Homocysteinesulfinic acid

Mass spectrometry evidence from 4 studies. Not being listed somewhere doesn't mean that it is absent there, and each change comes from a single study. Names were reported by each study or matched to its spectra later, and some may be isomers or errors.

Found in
- whole animal (Caenorhabditis elegans): 1 study
- bone marrow (Mus musculus): 1 study
- podocytes (Mus musculus): 1 study
- right atrium (Rattus norvegicus): 1 study

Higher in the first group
- differentiated mouse podocyte cell line cells | Pgc1-alpha overexpression vs Tug1 knockdown alone | 2.4× (n=3)

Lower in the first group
- right atrial tissue of ex vivo Langendorff-perfused rat hearts | insulin pre-perfusion before ischemia and reperfusion vs ischemia and reperfusion without insulin | 2.7× (n=3)
- whole Caenorhabditis elegans worms | fasting for 4 hours vs fed ad libitum | 1.5× (n=3)